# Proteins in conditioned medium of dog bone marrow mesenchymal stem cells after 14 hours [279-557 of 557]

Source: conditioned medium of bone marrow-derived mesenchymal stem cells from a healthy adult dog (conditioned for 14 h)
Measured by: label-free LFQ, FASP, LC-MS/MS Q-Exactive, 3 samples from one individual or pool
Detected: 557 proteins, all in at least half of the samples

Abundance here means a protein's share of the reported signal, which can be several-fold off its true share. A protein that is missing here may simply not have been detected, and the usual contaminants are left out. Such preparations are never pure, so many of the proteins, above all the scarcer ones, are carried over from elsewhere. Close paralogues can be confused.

CAP1 (Adenylyl cyclase-associated protein 1): 0.036%, known location: cell membrane; L7N0B7: 0.035%; J9NXH7: 0.035%; SFPQ (Splicing factor, proline- and glutamine-rich): 0.035%, known location: nucleus and cytoplasm; PSMB4 (Proteasome subunit beta type-4): 0.034%, known location: cytoplasm and nucleus; XPO1 (Exportin-1): 0.034%, known location: cytoplasm and nucleus; TCP1 (T-complex protein 1 subunit alpha): 0.034%, known location: cytoplasm and cytosol; GFRA2 (GDNF family receptor alpha-2): 0.034%, known location: cell membrane; HNRNPK (Heterogeneous nuclear ribonucleoprotein K): 0.034%, known location: cytoplasm and nucleus; J9P889: 0.034%; PTN (Pleiotrophin): 0.033%, known location: secreted; TAGLN (Transgelin): 0.033%, known location: cytoplasm; UBE2K (Ubiquitin-conjugating enzyme E2 K): 0.033%, known location: cytoplasm; RPL11 (Large ribosomal subunit protein uL5): 0.033%, known location: nucleus and nucleolus; CCT7 (T-complex protein 1 subunit eta): 0.032%, known location: cytoplasm; SKP1 (S-phase kinase-associated protein 1): 0.032%; H4C1 (Histone H4): 0.032%, seen in 2 of 3, known location: nucleus and chromosome; PPP1CA (Serine/threonine-protein phosphatase PP1-alpha catalytic subunit) from Canis lupus: 0.032%, known location: cytoplasm and nucleus; ATP5F1B (ATP synthase F(1) complex subunit beta, mitochondrial): 0.032%, known location: mitochondrion; CTSD (Cathepsin D): 0.032%, known location: lysosome and melanosome; F1PR66: 0.032%.
PSMB2 (Proteasome subunit beta type-2): 0.032%, known location: cytoplasm and nucleus; DYNLL2 (Dynein light chain 2, cytoplasmic): 0.031%, known location: cytoplasm and cytoskeleton; CBX3 (Chromobox protein homolog 3): 0.031%, known location: nucleus; HSPD1 (60 kDa heat shock protein, mitochondrial): 0.031%, known location: mitochondrion; J9P315: 0.031%; NPR3 (Atrial natriuretic peptide receptor 3): 0.03%, known location: cell membrane; MAT2A (S-adenosylmethionine synthase isoform type-2): 0.03%; PRMT1 (Protein arginine N-methyltransferase 1): 0.03%, known location: nucleus and nucleoplasm; NACA (Nascent polypeptide-associated complex subunit alpha): 0.03%, known location: cytoplasm and nucleus; FKBP10 (Peptidyl-prolyl cis-trans isomerase FKBP10): 0.03%, seen in 2 of 3, known location: endoplasmic reticulum; RAP1B (Ras-related protein Rap-1b): 0.029%, known location: cell membrane and cytoplasm; HNRNPA3 (Heterogeneous nuclear ribonucleoprotein A3): 0.029%, known location: nucleus; CFL2 (Cofilin-2): 0.029%, known location: nucleus and cytoplasm; RBBP4 (Histone-binding protein RBBP4): 0.029%, known location: nucleus and chromosome; COL6A1 (Collagen alpha-1(VI) chain): 0.029%, known location: secreted and extracellular space; RDX (Radixin): 0.029%, known location: cell membrane and cytoplasm; CMPK1 (UMP-CMP kinase): 0.029%, known location: nucleus and cytoplasm; FKBP9 (Peptidyl-prolyl cis-trans isomerase FKBP9): 0.029%, known location: endoplasmic reticulum; DDB1 (DNA damage-binding protein 1): 0.028%, known location: cytoplasm and nucleus; RBMX/RBMXL1 (RNA-binding motif protein, X chromosome): 0.028%, known location: nucleus; FST (Follistatin): 0.028%, known location: secreted and nucleus.
CLTA (Clathrin light chain A): 0.028%, known location: cytoplasmic vesicle membrane and membrane; PXDN (Peroxidasin homolog): 0.028%, known location: secreted and extracellular space; MAGOH/MAGOHB (Protein mago nashi homolog): 0.028%, known location: nucleus and cytoplasm; CCDC80 (Coiled-coil domain-containing protein 80): 0.028%, known location: secreted and extracellular space; E2RR68: 0.027%; SRSF1 (Serine/arginine-rich splicing factor 1): 0.027%, known location: cytoplasm and nucleus; NSFL1C (NSFL1 cofactor p47): 0.027%, known location: nucleus and Golgi; MAPK1 (Mitogen-activated protein kinase 1): 0.027%, known location: cytoplasm and cytoskeleton; CDC37 (Hsp90 co-chaperone Cdc37): 0.027%, known location: cytoplasm; PSME2 (Proteasome activator complex subunit 2): 0.027%; DDX39B (Spliceosome RNA helicase DDX39B) from Canis lupus: 0.027%, known location: nucleus and cytoplasm; RAB5C (Ras-related protein Rab-5C) from Canis lupus: 0.027%, known location: cell membrane and early endosome membrane; PCNA (Proliferating cell nuclear antigen): 0.026%, known location: nucleus; F1PS66: 0.026%; RPS21 (Small ribosomal subunit protein eS21): 0.026%, known location: cytoplasm and cytosol; HSPA1 (Heat shock 70 kDa protein 1) from Canis lupus: 0.026%, known location: cytoplasm and nucleus; COPG1 (Coatomer subunit gamma-1): 0.025%, known location: cytoplasm and Golgi; COPB1 (Coatomer subunit beta): 0.025%, known location: cytoplasm and Golgi; ACLY (ATP-citrate synthase): 0.024%, known location: cytoplasm and cytosol; UBE2I (SUMO-conjugating enzyme UBC9): 0.024%, known location: nucleus and cytoplasm; SNRPD3 (Small nuclear ribonucleoprotein Sm D3): 0.024%, known location: cytoplasm and cytosol.
SEPTIN9 (Septin-9): 0.024%, known location: cytoplasm and cytoskeleton; CCT2 (T-complex protein 1 subunit beta): 0.024%, known location: cytoplasm; CAPNS1 (Calpain small subunit 1): 0.024%, known location: cytoplasm and cell membrane; RSU1 (Ras suppressor protein 1): 0.024%; YKT6 (Synaptobrevin homolog YKT6): 0.024%, known location: cytoplasm and cytosol; TXNL1 (Thioredoxin-like protein 1): 0.024%, known location: cytoplasm and nucleus; J9P2H0: 0.023%; IDE (Insulin-degrading enzyme): 0.023%, known location: cytoplasm and cytosol; COL11A1 (Collagen alpha-1(XI) chain): 0.023%, known location: secreted and extracellular space; OGN (Mimecan): 0.023%, seen in 2 of 3, known location: secreted and extracellular space; STRAP (Serine-threonine kinase receptor-associated protein): 0.023%, known location: cytoplasm and nucleus; DYNC1H1 (Cytoplasmic dynein 1 heavy chain 1): 0.023%, known location: cytoplasm and cytoskeleton; DCTN2 (Dynactin subunit 2): 0.023%, known location: cytoplasm and cytoskeleton; E2QX19: 0.023%; SERBP1 (SERPINE1 mRNA-binding protein 1): 0.022%, known location: cytoplasm and nucleus; PSMB3 (Proteasome subunit beta type-3): 0.022%, known location: cytoplasm and nucleus; LASP1 (LIM and SH3 domain protein 1): 0.022%, known location: cytoplasm and cell cortex; NAXE (NAD(P)H-hydrate epimerase): 0.022%, known location: mitochondrion and secreted; FSCN1 (Fascin): 0.022%, known location: cytoplasm and cytosol; PSMD5 (26S proteasome non-ATPase regulatory subunit 5): 0.022%; SH3BGRL (Adapter SH3BGRL): 0.021%, known location: cytoplasm and cytosol.
PGLS (6-phosphogluconolactonase): 0.021%, known location: cytoplasm; THBS2 (Thrombospondin-2): 0.021%; MTPN (Myotrophin) from Canis lupus: 0.021%, known location: cytoplasm and nucleus; NUDC (Nuclear migration protein nudC): 0.021%, known location: cytoplasm and cytoskeleton; MAPRE1 (Microtubule-associated protein RP/EB family member 1): 0.021%, known location: cytoplasm and cytoskeleton; E2RLL6: 0.021%; GNB2 (Guanine nucleotide-binding protein G(I)/G(S)/G(T) subunit beta-2): 0.021%, known location: cytoplasm and perinuclear region; RAB1A (Ras-related protein Rab-1A) from Canis lupus: 0.021%, known location: Golgi and endoplasmic reticulum; CNPY2 (Protein canopy homolog 2): 0.021%, known location: endoplasmic reticulum; COL4A1 (Collagen alpha-1(IV) chain): 0.021%, known location: secreted and extracellular space; PTBP1 (Polypyrimidine tract-binding protein 1): 0.021%, known location: nucleus; J9P6T3: 0.02%; HYOU1 (Hypoxia up-regulated protein 1): 0.02%, known location: endoplasmic reticulum; EIF3I (Eukaryotic translation initiation factor 3 subunit I): 0.02%, known location: cytoplasm; EZR (Ezrin): 0.02%, known location: apical cell membrane and cell projection; PABPC1 (Polyadenylate-binding protein 1): 0.02%, known location: cytoplasm and stress granule; E2RP26: 0.02%; E2REV9: 0.019%; RPLP0P6/RPLP0 (Putative ribosomal protein uL10-like): 0.019%; CLEC11A (C-type lectin domain family 11 member A): 0.019%, known location: cytoplasm and secreted; MASP1 (Mannan-binding lectin serine protease 1): 0.019%, known location: secreted.
SYNCRIP (Heterogeneous nuclear ribonucleoprotein Q): 0.019%, known location: cytoplasm and microsome; DARS1 (Aspartate--tRNA ligase, cytoplasmic): 0.019%, known location: cytoplasm and cytosol; VPS35 (Vacuolar protein sorting-associated protein 35): 0.019%, known location: cytoplasm and membrane; CDH2 (Cadherin-2): 0.019%, known location: cell membrane and sarcolemma; EHD1/EHD3 (EH domain-containing protein 1): 0.019%, known location: recycling endosome membrane and early endosome membrane; PUF60 (Poly(U)-binding-splicing factor PUF60): 0.019%; ERO1A (ERO1-like protein alpha): 0.019%, known location: endoplasmic reticulum and Golgi; EFEMP1 (EGF-containing fibulin-like extracellular matrix protein 1): 0.018%, known location: secreted and extracellular space; GNPDA1 (Glucosamine-6-phosphate deaminase 1): 0.018%, seen in 2 of 3, known location: cytoplasm; RBM8A (RNA-binding protein 8A): 0.018%, known location: nucleus and cytoplasm; SF3B3 (Splicing factor 3B subunit 3): 0.018%, known location: nucleus; U2AF2 (Splicing factor U2AF 65 kDa subunit): 0.018%, known location: nucleus; SDCBP (Syntenin-1): 0.018%, known location: cell junction and focal adhesion; PITPNB (Phosphatidylinositol transfer protein beta isoform): 0.018%, known location: Golgi and endoplasmic reticulum; CORO1C (Coronin-1C): 0.018%, known location: cell membrane and cell projection; LTBP4 (Latent-transforming growth factor beta-binding protein 4): 0.018%, known location: secreted and extracellular space; PSMD11 (26S proteasome non-ATPase regulatory subunit 11): 0.017%, known location: nucleus and cytoplasm; EIF3K (Eukaryotic translation initiation factor 3 subunit K): 0.017%, known location: nucleus and cytoplasm; UBE2L3/UBE2L5 (Ubiquitin-conjugating enzyme E2 L3): 0.017%, known location: nucleus and cytoplasm; GSR (Glutathione reductase, mitochondrial): 0.017%, known location: mitochondrion and cytoplasm; J9P9A0: 0.017%.
S100A8 (Protein S100-A8): 0.017%, seen in 2 of 3, known location: secreted and cytoplasm; PSMA2 (Proteasome subunit alpha type-2): 0.017%, known location: cytoplasm and nucleus; E2R5Q1: 0.017%; LAMB1 (Laminin subunit beta-1): 0.017%, known location: secreted and extracellular space; PREP (Prolyl endopeptidase): 0.017%, known location: cytoplasm; COPS4 (COP9 signalosome complex subunit 4): 0.017%, seen in 2 of 3, known location: cytoplasm and nucleus; MVP (Major vault protein): 0.016%, known location: cytoplasm and nucleus; NAP1L1 (Nucleosome assembly protein 1-like 1): 0.016%, seen in 2 of 3; FUS (RNA-binding protein FUS): 0.016%, known location: nucleus; API5 (Apoptosis inhibitor 5): 0.016%, known location: nucleus and cytoplasm; TGFBI (Transforming growth factor beta induced): 0.016%; CLSTN1 (Calsyntenin-1): 0.016%, known location: postsynaptic cell membrane and endoplasmic reticulum; GPS1 (COP9 signalosome complex subunit 1): 0.016%, known location: cytoplasm and nucleus; ACTR1A (Alpha-centractin) from Canis lupus: 0.016%, seen in 2 of 3, known location: cytoplasm and cytoskeleton; UCHL3 (Ubiquitin carboxyl-terminal hydrolase isozyme L3): 0.015%, known location: cytoplasm; F1P7Y6: 0.015%; TMOD3 (Tropomodulin-3): 0.015%, known location: cytoplasm and cytoskeleton; RHOA (Transforming protein RhoA) from Canis lupus: 0.015%, seen in 2 of 3, known location: cell membrane and cytoplasm; TARS1 (Threonine--tRNA ligase 1, cytoplasmic): 0.015%, known location: cytoplasm; SF3A1 (Splicing factor 3A subunit 1): 0.015%, known location: nucleus; MESD (LRP chaperone MESD): 0.015%, known location: endoplasmic reticulum.
PLBD2 (Putative phospholipase B-like 2): 0.015%, known location: lysosome; SRPX (Sushi repeat-containing protein SRPX): 0.015%, known location: cell surface; C1R (Complement C1r subcomponent): 0.015%, known location: secreted and cell surface; TXNDC12 (Thioredoxin domain-containing protein 12): 0.015%, known location: endoplasmic reticulum; GNAI2 (Guanine nucleotide-binding protein G(i) subunit alpha-2) from Canis lupus: 0.015%, seen in 2 of 3, known location: cytoplasm and cytoskeleton; PARVA (Alpha-parvin): 0.015%, known location: cell junction and focal adhesion; GOT2 (Aspartate aminotransferase, mitochondrial): 0.015%, seen in 2 of 3, known location: mitochondrion and cell membrane; CP (Ceruloplasmin): 0.014%, known location: secreted; PYGM/PYGL (Glycogen phosphorylase, muscle form): 0.014%; F1PJ62: 0.014%; DAG1 (Dystroglycan 1) from Canis lupus: 0.014%, known location: secreted and extracellular space; CDH13 (Cadherin-13): 0.014%, known location: cell membrane and cytoplasm; ETF1 (Eukaryotic peptide chain release factor subunit 1): 0.014%, known location: cytoplasm; DPP3 (Dipeptidyl peptidase 3): 0.014%, known location: cytoplasm and cytosol; PPA1 (Inorganic pyrophosphatase): 0.014%, known location: cytoplasm; ERH (Enhancer of rudimentary homolog): 0.014%, seen in 2 of 3, known location: nucleus; CAPN2 (Calpain-2 catalytic subunit): 0.014%, seen in 2 of 3, known location: cytoplasm and cell membrane; SEC23A (Protein transport protein Sec23A): 0.014%, known location: cytoplasmic vesicle and copii-coated vesicle membrane; NUDT21 (Cleavage and polyadenylation specificity factor subunit 5): 0.014%, known location: nucleus and cytoplasm; LAMC1 (Laminin subunit gamma-1): 0.014%, known location: secreted and extracellular space; PDAP1 (28 kDa heat- and acid-stable phosphoprotein): 0.013%, seen in 2 of 3.
ARL3 (ADP-ribosylation factor-like protein 3): 0.013%, known location: Golgi and cytoplasm; PAICS (Bifunctional phosphoribosylaminoimidazole carboxylase/phosphoribosylaminoimidazole succinocarboxamide synthetase): 0.013%; INPP1 (Inositol polyphosphate 1-phosphatase): 0.013%; APP (Amyloid-beta precursor protein): 0.013%, known location: cell membrane and membrane; DDAH2 (Putative hydrolase DDAH2): 0.013%, known location: cytoplasm and mitochondrion; PLA2G15 (Lysosomal phospholipase A and acyltransferase): 0.013%, known location: lysosome and secreted; COPS2 (COP9 signalosome complex subunit 2): 0.013%, known location: cytoplasm and nucleus; PSME3 (Proteasome activator complex subunit 3): 0.013%, known location: nucleus and cytoplasm; FASN (Fatty acid synthase): 0.013%, seen in 2 of 3, known location: cytoplasm and melanosome; PARK7 (Parkinson disease protein 7): 0.013%, seen in 2 of 3, known location: cell membrane and cytoplasm; TWF1 (Twinfilin-1): 0.013%, known location: cytoplasm and cytoskeleton; COPA (Coatomer subunit alpha): 0.013%, known location: cytoplasm and Golgi; NPM1 (Nucleophosmin): 0.012%, known location: nucleus and nucleolus; GNS (N-acetylglucosamine-6-sulfatase): 0.012%, seen in 2 of 3, known location: lysosome; MAN2A1 (Alpha-mannosidase 2): 0.012%, known location: Golgi; LMNB1 (Lamin-B1): 0.012%, known location: nucleus; CCT5 (T-complex protein 1 subunit epsilon): 0.012%, known location: cytoplasm and cytoskeleton; HNRNPH1 (Heterogeneous nuclear ribonucleoprotein H): 0.012%, known location: nucleus and nucleoplasm; TUBB1 (Tubulin beta-1 chain): 0.012%, known location: cytoplasm and cytoskeleton; PSMD13 (26S proteasome non-ATPase regulatory subunit 13): 0.012%, seen in 2 of 3; PNP (Purine nucleoside phosphorylase): 0.012%, seen in 2 of 3, known location: cytoplasm.
J9NU79: 0.012%; ADD3 (Gamma-adducin): 0.012%, known location: cytoplasm and cytoskeleton; MYG1 (MYG1 exonuclease): 0.012%, known location: nucleus and nucleoplasm; PSMD14 (26S proteasome non-ATPase regulatory subunit 14): 0.012%; RPS16 (Small ribosomal subunit protein uS9): 0.011%, known location: cytoplasm and nucleus; S100A9 (Protein S100-A9): 0.011%, seen in 2 of 3, known location: secreted and cytoplasm; COPS5 (COP9 signalosome complex subunit 5): 0.011%, known location: cytoplasm and cytosol; EIF3A (Eukaryotic translation initiation factor 3 subunit A): 0.011%, known location: cytoplasm; BMP1 (Bone morphogenetic protein 1): 0.011%, seen in 2 of 3, known location: Golgi and secreted; PTK7 (Inactive tyrosine-protein kinase 7): 0.01%, seen in 2 of 3, known location: membrane and cell junction; MOB1A/MOB1B (MOB kinase activator 1A): 0.01%; COPS7A (COP9 signalosome complex subunit 7a): 0.01%, known location: cytoplasm and nucleus; GMFB (Glia maturation factor beta): 0.01%; PSMD4 (26S proteasome non-ATPase regulatory subunit 4): 0.01%, seen in 2 of 3; AP2A2 (AP-2 complex subunit alpha-2): 0.01%, known location: cell membrane and membrane; TLN1 (Talin-1): 0.0099%, known location: cell projection and ruffle membrane; J9P5F3: 0.0097%; CEMIP (Cell migration-inducing and hyaluronan-binding protein): 0.0095%, known location: nucleus and cytoplasm; ELAVL1 (ELAV-like protein 1): 0.0094%, known location: cytoplasm and nucleus; ADAM10 (Disintegrin and metalloproteinase domain-containing protein 10): 0.0094%, seen in 2 of 3, known location: cell membrane and Golgi; UBA3 (NEDD8-activating enzyme E1 catalytic subunit): 0.0093%.
J9P440: 0.0093%, seen in 2 of 3; EIF3C/EIF3CL (Eukaryotic translation initiation factor 3 subunit C): 0.0092%, known location: cytoplasm; PURA (Transcriptional activator protein Pur-alpha): 0.0092%, known location: nucleus; LPP (Lipoma-preferred partner): 0.0091%, seen in 2 of 3, known location: nucleus and cytoplasm; HK1 (Hexokinase-1): 0.0091%, known location: mitochondrion and cytoplasm; COPE (Coatomer subunit epsilon): 0.0091%, known location: cytoplasm and Golgi; TPP2 (Tripeptidyl-peptidase 2): 0.009%, seen in 2 of 3, known location: cytoplasm and nucleus; PCBP2 (Poly(rC)-binding protein 2): 0.0088%, known location: nucleus and cytoplasm; IGFBP2 (Insulin-like growth factor-binding protein 2): 0.0085%, seen in 2 of 3, known location: secreted; ITGB3 (Integrin beta-3): 0.0084%, known location: cell membrane and cell projection; SPTBN1 (Spectrin beta chain, non-erythrocytic 1): 0.0084%, seen in 2 of 3, known location: cytoplasm and cytoskeleton; CUL3 (Cullin-3): 0.0084%, known location: nucleus and Golgi; G3BP1 (Ras GTPase-activating protein-binding protein 1): 0.0082%, known location: cytoplasm and cytosol; CYRIB (CYFIP-related Rac1 interactor B): 0.0082%, known location: membrane and mitochondrion; F1Q2F6: 0.0081%, seen in 2 of 3; PGM2 (Phosphopentomutase): 0.0081%, seen in 2 of 3, known location: cytoplasm and cytosol; NF2/G6PD (Merlin): 0.0079%, seen in 2 of 3, known location: cell projection and filopodium membrane; SSC5D (Soluble scavenger receptor cysteine-rich domain-containing protein SSC5D): 0.0079%, seen in 2 of 3, known location: secreted and cytoplasm; ANXA7 (Annexin A7): 0.0079%, seen in 2 of 3; ATP6AP1 (V-type proton ATPase subunit S1): 0.0079%, known location: endoplasmic reticulum and cytoplasmic vesicle; COMP (Cartilage oligomeric matrix protein): 0.0078%, seen in 2 of 3, known location: secreted and extracellular space.
AK2 (Adenylate kinase 2, mitochondrial): 0.0077%, known location: mitochondrion; PCMT1 (Protein-L-isoaspartate(D-aspartate) O-methyltransferase): 0.0077%, known location: cytoplasm and cytosol; LAMA4 (Laminin subunit alpha-4): 0.0075%, known location: secreted and extracellular space; CAPN1 (Calpain-1 catalytic subunit): 0.0075%, seen in 2 of 3, known location: cytoplasm and cell membrane; E2RNL8: 0.0075%, seen in 2 of 3; KHSRP (Far upstream element-binding protein 2): 0.0073%, seen in 2 of 3, known location: nucleus and cytoplasm; PDCD5 (Programmed cell death protein 5): 0.0073%; PSMD1 (26S proteasome non-ATPase regulatory subunit 1): 0.0073%; USP5 (Ubiquitin carboxyl-terminal hydrolase 5): 0.0072%, seen in 2 of 3, known location: cytoplasm and stress granule; P4HA2 (Prolyl 4-hydroxylase subunit alpha-2): 0.0071%, known location: endoplasmic reticulum; ARPC3 (Actin-related protein 2/3 complex subunit 3): 0.0069%, known location: cytoplasm and cytoskeleton; SARS1 (Serine--tRNA ligase, cytoplasmic): 0.0069%, known location: cytoplasm and nucleus; GPC4/GPC6 (Glypican-4): 0.0069%, known location: cell membrane and secreted; SRM (Spermidine synthase): 0.0069%; ADD1 (Alpha-adducin): 0.0069%, known location: cytoplasm and cytoskeleton; AIMP1 (Aminoacyl tRNA synthase complex-interacting multifunctional protein 1): 0.0068%, seen in 2 of 3, known location: nucleus and cytoplasm; GOT1 (Aspartate aminotransferase, cytoplasmic): 0.0067%, seen in 2 of 3, known location: cytoplasm; RCN3 (Reticulocalbin-3): 0.0066%, known location: endoplasmic reticulum; TUBB2B/TUBB2A/TUBB6 (Tubulin beta-2B chain): 0.0066%, seen in 2 of 3, known location: cytoplasm and cytoskeleton; TCEA1/TCEA2 (Transcription elongation factor A protein 1): 0.0065%, seen in 2 of 3, known location: nucleus; EIF3B (Eukaryotic translation initiation factor 3 subunit B): 0.0065%, known location: cytoplasm and stress granule.
MYO1C (Unconventional myosin-Ic): 0.0065%, known location: cytoplasm and nucleus; ITGAV (Integrin alpha-V): 0.0064%, seen in 2 of 3, known location: cell membrane and cell junction; RUVBL1 (RuvB-like 1): 0.0064%, known location: nucleus and nucleoplasm; RPS8 (Small ribosomal subunit protein eS8): 0.0064%, known location: cytoplasm and membrane; NONO (Non-POU domain-containing octamer-binding protein): 0.0064%, seen in 2 of 3, known location: nucleus and nucleolus; E2RCJ9: 0.0064%; ARFIP1 (Arfaptin-1): 0.0063%, seen in 2 of 3, known location: Golgi; EIF3F (Eukaryotic translation initiation factor 3 subunit F): 0.0061%, known location: cytoplasm; COPS8 (COP9 signalosome complex subunit 8): 0.0058%, seen in 2 of 3, known location: cytoplasm and nucleus; CD109 (CD109 antigen): 0.0058%, seen in 2 of 3, known location: cell membrane; EIF4H (Eukaryotic translation initiation factor 4H): 0.0057%, seen in 2 of 3, known location: cytoplasm and perinuclear region; PSMC2 (26S proteasome regulatory subunit 7): 0.0056%, seen in 2 of 3, known location: cytoplasm; J9NX00: 0.0054%; PGM1 (Phosphoglucomutase-1): 0.0052%, seen in 2 of 3, known location: cytoplasm; CNBP (CCHC-type zinc finger nucleic acid binding protein): 0.0051%, seen in 2 of 3, known location: nucleus and cytoplasm; AFDN (Afadin): 0.005%, known location: cell junction and adherens junction; RPS2 (Small ribosomal subunit protein uS5): 0.0049%, seen in 2 of 3, known location: cytoplasm and nucleus; NMT1 (Glycylpeptide N-tetradecanoyltransferase 1): 0.0046%, known location: cytoplasm and cytosol; PSMC3 (26S proteasome regulatory subunit 6A): 0.0045%, seen in 2 of 3, known location: cytoplasm and nucleus; PFN2 (Profilin-2): 0.0041%, seen in 2 of 3, known location: cytoplasm and cytoskeleton; SF3B1 (Splicing factor 3B subunit 1): 0.004%, seen in 2 of 3, known location: nucleus.
ENO3 (Beta-enolase): 0.0039%, seen in 2 of 3, known location: cytoplasm; DDX17 (Probable ATP-dependent RNA helicase DDX17): 0.0037%, seen in 2 of 3, known location: nucleus and nucleolus; UFD1 (Ubiquitin recognition factor in ER-associated degradation protein 1): 0.0035%, seen in 2 of 3, known location: nucleus and cytoplasm; DDX42 (ATP-dependent RNA helicase DDX42): 0.0035%, known location: cytoplasm and nucleus; E2RMT2: 0.0034%, seen in 2 of 3; IPO9 (Importin-9): 0.0014%, seen in 2 of 3, known location: cytoplasm and nucleus.